Title: Os06g0573600 (Beta-galactosidase 9) in Oryza sativa

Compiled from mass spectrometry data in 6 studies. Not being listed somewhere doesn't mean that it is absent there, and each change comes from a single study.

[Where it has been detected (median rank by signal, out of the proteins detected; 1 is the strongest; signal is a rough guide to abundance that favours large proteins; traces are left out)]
  shoot	#440 of 4300 (1 study)
  shoot (Oryza sativa with Rhizoctonia solani)	#710 of 4300 (1 study)
  leaf	#1500 of 6200 (3 studies, 1200 to 2200)
  seed	#3000 of 6000 (1 study)
  seedling	#2700 of 4200 (1 study)

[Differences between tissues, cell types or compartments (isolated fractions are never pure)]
  Oryza sativa | seed vs leaf | 3.2× higher (n=3)